Library-matched compounds in dissolved organic matter from a Patagonian fjord, Chile

Seawater was collected in a fjord in Chilean Patagonia at depths from near the surface to several hundred metres. Its dissolved organic matter was concentrated by solid-phase extraction on a PPL resin and analysed by untargeted liquid chromatography–tandem mass spectrometry. Compounds were named by matching fragment spectra to reference libraries, and samples from all depths are considered together.

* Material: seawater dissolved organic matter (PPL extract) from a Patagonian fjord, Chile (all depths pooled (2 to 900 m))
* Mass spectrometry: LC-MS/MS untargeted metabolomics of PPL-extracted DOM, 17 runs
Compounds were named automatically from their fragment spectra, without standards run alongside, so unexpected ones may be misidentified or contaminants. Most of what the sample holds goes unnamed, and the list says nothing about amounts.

| Name | Runs seen in |
| --- | --- |
| Loliolide | 15/17 |
| Domoic acid | 7/17 |
| Glycerophosphocholine | 3/17 |

Loliolide, a breakdown product of carotenoids such as the diatom pigment fucoxanthin, is a common constituent of marine dissolved organic matter and was the most widely matched name. Domoic acid is a neurotoxin made by Pseudo-nitzschia diatoms, which bloom in Chilean fjords. All names come from spectral library matching, so they are putative, and polar metabolites such as glycerophosphocholine are poorly retained by PPL resin.